Title: Rrp7a (Ribosomal RNA-processing protein 7 homolog A), Mus musculus

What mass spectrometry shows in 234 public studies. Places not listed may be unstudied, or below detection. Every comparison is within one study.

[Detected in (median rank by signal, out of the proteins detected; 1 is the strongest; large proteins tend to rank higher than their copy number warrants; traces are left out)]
- γδT17 cells: #83 of 6100 (1 study)
- pluripotent stem cells: #1200 of 7000 (1 study)
- lung adenocarcinoma cells: #1400 of 5500 (1 study)
- IMG microglial cells: #1700 of 7700 (2 studies, 1600 to 1800)
- retinal progenitor cells: #1400 of 4700 (1 study)
- lymph node T cells: #1700 of 7000 (1 study)
- CGR8 cells: #1600 of 6000 (1 study)
- bone marrow inflammatory monocytes: #1800 of 6700 (1 study)
- T cells: #1800 of 6800 (2 studies, 1500 to 2200)
- Neuro-2a cells: #1600 of 5200 (4 studies, 1200 to 2300)
- blood progenitor cells: #2100 of 8300 (1 study)
- Th2 cells: #2000 of 7200 (2 studies, 1800 to 2300)
- CD8+ T cells: #2000 of 6600 (13 studies, middle half 1400 to 2200)
- immortalized bone marrow-derived macrophages: #1600 of 4400 (5 studies, 1500 to 2500)
- blastocyst: #1800 of 5100 (2 studies, 1700 to 1900)
- E0771 cells: #2000 of 6000 (1 study)
- embryonic stem cells: #1800 of 4900 (22 studies, middle half 1200 to 2000)
- pancreatic cancer cells: #2100 of 7100 (1 study)
- spinal cord stem cell cultures: #2300 of 7700 (1 study)
- preCFU-E bone marrow progenitors: #1700 of 4400 (1 study)
- gastruloids: #1900 of 5000 (1 study)
- Ba/F3 cells: #1800 of 4900 (3 studies, 1600 to 3000)
- naive CD8+ T cells: #1800 of 4700 (2 studies, 1200 to 2400)
- muscle stem cells: #2200 of 6900 (1 study)
- T-cell blasts: #1800 of 4100 (1 study)
- small cell lung cancer cells: #2100 of 5700 (1 study)
- cytotoxic T cells: #2300 of 6600 (5 studies, 2000 to 2700)
- Y1 cells: #1600 of 3400 (1 study)
- Th17 cells: #1600 of 3100 (1 study)
- LLC cells: #2100 of 5500 (1 study)
- BV-2 cells: #2300 of 6200 (3 studies, 830 to 3100)
- spermatogonia: #2300 of 5900 (2 studies, 2200 to 2300)
- CLU177 cells: #1900 of 4100 (1 study)
- B16-F10 cells: #2500 of 7400 (1 study)
- J774A.1 cells: #2300 of 5900 (1 study)
- naive CD4+ T cells: #1900 of 4200 (2 studies, 1500 to 2400)
- LM3 cells: #2300 of 5800 (1 study)
- Hoxb8 progenitor cells: #2100 of 4800 (1 study)
- kidney medullary cells: #2000 of 4200 (1 study)
- BMA3.1A7 cells: #2300 of 5500 (1 study)
- marginal zone B cells: #2200 of 4900 (1 study)
- splenic marginal zone B cells: #2200 of 4900 (1 study)
- activated CD4+ T cells: #2100 of 4800 (1 study)
- head: #2400 of 5800 (1 study)
- ML-1 cells: #2600 of 7000 (1 study)
- Hepa 1-6 cells: #2400 of 6100 (2 studies, 2300 to 2500)
- fibroblasts: #2500 of 6400 (2 studies, 1900 to 3100)
- immortalized macrophages: #2200 of 4900 (1 study)
- spermatocytes: #2700 of 7000 (1 study)
- activated B cells: #3000 of 7800 (2 studies, 2200 to 3700)
- MEF cells: #2400 of 5100 (1 study)
- MutuDC cells: #2700 of 6400 (1 study)
- embryo: #2600 of 5700 (1 study)
- Hoxb8-FL cells: #1800 of 2600 (1 study)
- colon epithelial cells: #2700 of 6200 (2 studies, 1900 to 3500)
- pre-B cells: #1900 of 3100 (1 study)
- muscle satellite cells: #1800 of 2700 (1 study)
- mammary tumor cells: #1800 of 2700 (1 study)
- NIH-3T3 cells: #2500 of 5300 (6 studies, 1800 to 3200)
- preMegE bone marrow progenitors: #2300 of 4200 (1 study)
- primary myoblasts: #2500 of 5000 (2 studies, 1800 to 3100)
- hematopoietic progenitor cells: #2900 of 6600 (1 study)
- CD4+ T cells: #3000 of 7100 (7 studies, 1800 to 4000)
- Pfa1 embryonic fibroblasts: #1900 of 2800 (1 study)
- AML cells: #2700 of 5600 (1 study)
- B16 cells: #2800 of 5600 (1 study)
- B cells: #3100 of 6800 (2 studies, 2900 to 3300)
- osteoclasts: #2300 of 3500 (1 study)
- C2C12 cells: #3300 of 7200 (1 study)
- posterior presomitic mesoderm: #3300 of 7400 (1 study)
- mIMCD-3 cells: #2700 of 5100 (2 studies, 2400 to 3100)
- N9 microglia: #3100 of 6300 (1 study)
- embryonic fibroblasts: #3100 of 6400 (17 studies, middle half 2300 to 3500)
- lineage-negative bone marrow cells: #2500 of 4000 (1 study)
- colon epithelium (Mus musculus with Citrobacter rodentium): #3100 of 6300 (1 study)
- anterior presomitic mesoderm: #3400 of 7500 (1 study)
- cancer-associated fibroblasts: #3000 of 5500 (1 study)
- hepatoma cells: #3700 of 8600 (1 study)
- NSC-34 cells: #3200 of 6300 (1 study)
- spleen B cells: #3100 of 5900 (2 studies, 3100 to 3200)
- bone marrow pro/pre-B cells: #2600 of 4200 (1 study)
- somites: #3600 of 7500 (1 study)
- bEnd.3 cells: #3100 of 5600 (1 study)
- pancreatic epithelial cells: #3100 of 5400 (1 study)
- neuroblastoma tumor: #3900 of 8200 (2 studies, 3600 to 4200)
- AML12 cells: #2800 of 4100 (3 studies, 1800 to 4400)
- neural stem cells: #3400 of 6000 (2 studies, 1900 to 4900)
- Pfa1 cells: #2800 of 4100 (1 study)
- RAW264.7 cells: #3200 of 5300 (3 studies, 3000 to 3200)
- GT1-7 cells: #2900 of 4200 (1 study)
- cortical neurons: #3800 of 7300 (2 studies, 3600 to 4000)
- colon (Mus musculus with Citrobacter rodentium): #3100 of 4700 (1 study)
- spinal cord neural stem cells: #3400 of 5400 (1 study)
- intestinal organoids: #3400 of 5300 (2 studies, 2800 to 4000)
- hepatocytes: #3900 of 7100 (2 studies, 3800 to 4000)
- pancreatic cancer organoids: #3400 of 5100 (1 study)
- splenic red pulp macrophages: #3800 of 6400 (1 study)
- heart: #3300 of 4900 (1 study)
- intestinal epithelial cells: #4100 of 7300 (1 study)
- microglia: #4000 of 6700 (4 studies, 3000 to 5000)
- embryo head: #4500 of 7400 (1 study)
- pancreas: #4500 of 7400 (2 studies, 4400 to 4600)
- ovary: #4700 of 7900 (1 study)
- liver: #4600 of 7400 (10 studies, middle half 3600 to 5300)
- spleen: #4900 of 8300 (5 studies, 2000 to 5100)
- bone marrow-derived macrophages: #4300 of 6300 (3 studies, 3500 to 4600)
- glomerulus: #4700 of 7400 (2 studies, 3900 to 5500)
- MH22a cells: #4300 of 6300 (1 study)
- MIN6 cells: #5100 of 8300 (1 study)
- podocytes: #4800 of 7400 (1 study)
- peritoneal macrophages: #4600 of 6800 (1 study)
- kidney: #5200 of 8700 (2 studies, 3400 to 7100)
- thymus: #5200 of 7900 (2 studies)
- gonadal white adipocytes: #5200 of 7600 (1 study)
- intestine: #5500 of 8000 (1 study)
- brain: #6900 of 9900 (1 study)

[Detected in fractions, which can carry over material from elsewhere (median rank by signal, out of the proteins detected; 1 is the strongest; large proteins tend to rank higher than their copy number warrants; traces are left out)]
- pluripotent stem cells, chromatin: #340 of 5600 (1 study)
- embryonic stem cells, mitotic chromosomes: #320 of 3100 (1 study)
- Neuro-2a cells, insoluble fraction: #180 of 800 (1 study)
- embryonic stem cells, nucleus: #450 of 4900 (2 studies, 450 to 460)
- embryonic stem cells, chromatin: #500 of 3500 (5 studies, 320 to 760)
- bone marrow, cytoplasm: #980 of 8000 (1 study)
- forebrain excitatory neurons, nucleus: #600 of 2100 (1 study)
- C2C12 cells, nucleus: #1000 of 5800 (1 study)
- embryonic stem cells, nuclear extract: #950 of 3800 (1 study)
- epiblast stem cells, chromatin: #1000 of 4000 (1 study)
- early differentiated embryonic stem cells, chromatin: #1100 of 4200 (1 study)

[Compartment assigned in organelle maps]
- nucleus: RAW264.7 cells
- nucleus, non-chromatin: E14TG2a cells

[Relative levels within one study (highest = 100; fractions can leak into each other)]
- blastocyst 100, morula 36, 8-cell embryo 34, 4-cell embryo 6
- paw skin 100, dorsal root ganglion 13, dorsal spinal cord 9
- fractions of neural stem cells: nucleus 100, whole 20, cytosol 14

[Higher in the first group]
- LPS + IL-4 stimulation vs naive — primary B cells from mouse lymph nodes, activated in culture — 3.5-fold (n=3)
- activated vs naive — primary B cells from mouse lymph nodes — 2.5-fold (n=3)
- LPS and IL-4 (24 h) vs naive — CD19+ B cells sorted from lymph nodes of adult C57BL/6 mice — 2.4-fold (n=3)
- TLR9 ligand added vs none, in wild-type B cells stimulated with anti-IgM and anti-CD40 — splenic CD23+ B cells from mice, purified and stimulated in vitro — 1.3-fold (n=4)
- TLR9 ligand added vs none, in Rock1 knockout B cells stimulated with anti-IgM and anti-CD40 — splenic CD23+ B cells from mice, purified and stimulated in vitro — 1.3-fold (n=4)
- anti-CD40 + IL-4 (40 h) vs naive — B cells purified from lymph nodes of adult C57BL/6 mice — 2.3-fold (n=3)
- anti-IgM (40 h) vs naive — B cells purified from lymph nodes of adult C57BL/6 mice — 1.7-fold (n=3)
- anti-IgM + anti-CD40 (40 h) vs naive — B cells purified from lymph nodes of adult C57BL/6 mice — 2.2-fold (n=3)
- anti-IgM + anti-CD40 + IL-4 (40 h) vs naive — B cells purified from lymph nodes of adult C57BL/6 mice — 2.4-fold (n=3)
- anti-IgM + IL-4 (40 h) vs naive — B cells purified from lymph nodes of adult C57BL/6 mice — 2.1-fold (n=3)
- blastocyst vs full-grown oocyte — blastocysts from C57BL/6J female x PWK/PhJ male mice, cultured in vitro from 8-cell embryos vs full-grown oocytes of C57BL/6J female mice — quantified only in Blastocyst (n=2)
- leukemia with heterozygous mutant IL7R vs control pro/pre-B cells — sorted CD45-intermediate B220-intermediate IgM-negative pro- and pre-B cell precursors from bone marrow of mice — 1.5-fold (n=3)
- leukemia with homozygous mutant IL7R vs control pro/pre-B cells — sorted CD45-intermediate B220-intermediate IgM-negative pro- and pre-B cell precursors from bone marrow of mice — 1.7-fold (n=3)
- CD3/CD28 activation for 24 h vs non-stimulated, empty vector — primary CD4+ T cells from mice transduced with an empty vector — 1.6-fold (n=4)
- CD3/CD28 activation for 48 h vs non-stimulated, empty vector — primary CD4+ T cells from mice transduced with an empty vector — 1.9-fold (n=4)
- CD3/CD28 stimulation for 48 h vs not stimulated, Foxk1 knockout — CD8+ T cells from wild-type mice — 1.8-fold (n=4)
- DSS colitis day 80 vs healthy — decellularized extracellular matrix of colon from mice — 3-fold (n=5)
- wild-type C. rodentium-attached cells (6 dpi) vs uninfected — EpCAM+ colonic epithelial cells sorted from distal colon of C57BL/6 mice — 1.4-fold (n=3)
- CRM12 C. rodentium-attached cells (6 dpi) vs uninfected — EpCAM+ colonic epithelial cells sorted from distal colon of C57BL/6 mice — 1.6-fold (n=3)
- CYLD-deficient vs wild-type, day 4 of reprogramming — mouse embryonic fibroblasts and early iPSC colonies during reprogramming with Yamanaka factors — 1.7-fold (n=3)
- day 3 vs day 0 of reprogramming, wild-type — mouse embryonic fibroblasts and early iPSC colonies during reprogramming with Yamanaka factors — 2.2-fold (n=3)
- day 3 vs day 0 of reprogramming, CYLD-deficient — mouse embryonic fibroblasts and early iPSC colonies during reprogramming with Yamanaka factors — 1.8-fold (n=3)
- CMTR1 conditional knockout (Emx1-Cre) vs wild type — hippocampus of 10-week-old male mice — 1.5-fold (n=4)
- wild-type Citrobacter rodentium infection vs uninfected — intestinal epithelial cells isolated from the colon of mice — 1.9-fold (n=2)
- IL-4 and IL-33 vs untreated — cultured primary mouse mast cells — 1.7-fold (n=4)
- low arginine vs normal arginine medium, both with DMSO — mouse MBEC4 brain microvascular endothelial cells — 1.5-fold (n=3)
- 24 h activation with anti-CD3/CD28 vs resting, young mice — naive CD4+ T cells purified from spleens of mice — 2.2-fold (n=3)
- valinomycin vs vehicle — mouse NIH-3T3 fibroblasts — 3.5-fold (n=3)
- siRNA knockdown vs negative control siRNA — cultured NG2-positive pericytes from mouse skin — 1.6-fold (n=3)
- spared nerve injury vs sham surgery, 14 days after — sciatic nerve of 4-week-old male mice — 1.6-fold (n=6)
- young plasma sEV injection vs PBS injection — spleen of 21-month-old male C57BL/6J mice — 1.6-fold (n=4)

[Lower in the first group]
- Myc knockout vs control — splenic follicular B cells from mice, sorted and activated in culture with anti-IgM and IL-4 for 24 h — 1.7-fold (n=3)
- 4 weeks vs 1 week of age — brain of C57BL/6J mice — 1.8-fold (n=9)
- C. rodentium-attached vs non-attached cells, wild-type infection at 6 dpi — EpCAM+ colonic epithelial cells sorted from distal colon of C57BL/6 mice — 2.1-fold (n=3)
- C. rodentium-attached vs non-attached cells, CRM12 infection at 6 dpi — EpCAM+ colonic epithelial cells sorted from distal colon of C57BL/6 mice — 1.7-fold (n=3)
- oxaliplatin (50 uM, 48 h) vs vehicle — cultured dorsal root ganglion explants of adult wild-type mice — 3.9-fold (n=4)
- oxaliplatin (25 uM, 48 h) vs vehicle — cultured dorsal root ganglion explants of adult wild-type mice — 2.5-fold (n=4)
- 2i + LIF medium vs serum + LIF medium — chromatin purified by SPACE from 46C mouse embryonic stem cells — 1.6-fold (n=2)
- 50 nM rapamycin (40 h) vs DMSO in Elp3 knockout cells — mouse EPP2 pancreatic cancer cells with doxycycline-induced Cas9 — 1.5-fold (n=5)
- 96 h vs 0 h — mouse embryonic stem cell-derived gastruloids — 1.6-fold (n=3)
- differentiated enterocyte-like state (Wnt inhibition with IWP-2) vs crypt-like state (Wnt stimulation with CHIR99021) — mini-gut organoids grown from mouse Lgr5+ intestinal stem cells in Matrigel — 1.6-fold (n=3)
- differentiated (Wnt inhibition, IWP-2) vs crypt-like (Wnt stimulation, CHIR99021) — mini-gut organoids grown in Matrigel from mouse Lgr5+ intestinal stem cells — 1.5-fold (n=3)
- ethanol vs untreated, in Bbs4 knockout cells — mouse kidney medullary (KM) cells — 2.1-fold (n=3)
- poly(I:C) (10 µg/ml, 24 h) vs untrained — macrophages differentiated in culture from mouse Hoxb8 progenitors with M-CSF — 2.3-fold (n=4)
- valinomycin with oleic acid vs valinomycin alone — mouse NIH-3T3 fibroblasts — quantified only in Valinomycin (n=3)
- ERK inhibitor (24 h) vs DMSO — primary myoblasts isolated from mouse gastrocnemius muscle and expanded in culture — 1.7-fold (n=3)
- early diplotene vs late pachytene spermatocytes — sorted male germ cells from mouse testis — 2.2-fold (n=3)

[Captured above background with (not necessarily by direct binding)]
- flow-sorted mitotic chromosomes vs mitotic lysate pellet — mitotic lysate pellet of metaphase-arrested mouse E14Tg2a embryonic stem cells — 6-fold (n=3)
- EU-labelled vs no-EU control, 2 h of NANOG degradation — EU-RNA click-chemistry pull-downs from mouse embryonic stem cells — quantified only in EU 2 h (n=3)
- EU-labelled vs no-EU control, 6 h of NANOG degradation — EU-RNA click-chemistry pull-downs from mouse embryonic stem cells — quantified only in EU 6 h (n=3)
- POLE3-TurboID pull-down vs control — streptavidin pull-downs of biotinylated proteins from S-phase synchronized mouse NIH3T3 cells — quantified only in POLE3 (n=2)
- EED pull-down from wild-type vs Eed knockout cells — anti-EED pull-downs from mouse trophoblast stem cells — 2.7-fold (n=3)

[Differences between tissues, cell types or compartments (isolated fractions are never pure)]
- kidney vs liver, ZT10 — Mus musculus nuclear extract — 2.4-fold lower (n=3)
- lung vs liver, ZT7 — Mus musculus nuclear extract — 6.2-fold lower (n=3)
- lung vs liver, ZT10 — Mus musculus nuclear extract — 2.2-fold lower (n=3)
- nucleus vs whole cell input — mouse neural stem cells — 4.9-fold higher (n=4)
- nucleus vs cytosol — mouse neural stem cells — 6.3-fold higher (n=4)
- preCFU-E vs preMegE, both wild type — Mus musculus — 1.7-fold higher (n=3)
- TIS vs parental cell lysate — Mus musculus T-cell blasts — 18-fold lower (n=3)
- TIS vs parental cell lysate — Mus musculus T-cell blasts — quantified only in CD8 T cells (n=3)
- exosomes vs parental cell lysate — Mus musculus T-cell blasts — 5.7-fold lower (n=3)

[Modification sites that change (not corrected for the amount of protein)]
- S99 phosphorylation (Q9D1C9): 4OHT induction of cRAF-ErT2 (2 h) vs non-induced, both with DMSO — Erk1-knockout, Erk2-null mouse embryonic stem cells expressing analogue-sensitive Erk2 Q103A and inducible cRAF-ErT2 — 1.6-fold higher (n=3)
- S99 phosphorylation (Q9D1C9): 1-NM-PP1 vs DMSO pretreatment, both with 4OHT induction — Erk1-knockout, Erk2-null mouse embryonic stem cells expressing analogue-sensitive Erk2 Q103A and inducible cRAF-ErT2 — 1.6-fold lower (n=3)
- S99 phosphorylation (Q9D1C9): 450 mOsm/l medium vs 350 mOsm/l control, both at 37 °C — quiescent primary lung fibroblasts from mice, grown to confluence in culture — 1.5-fold lower (n=2)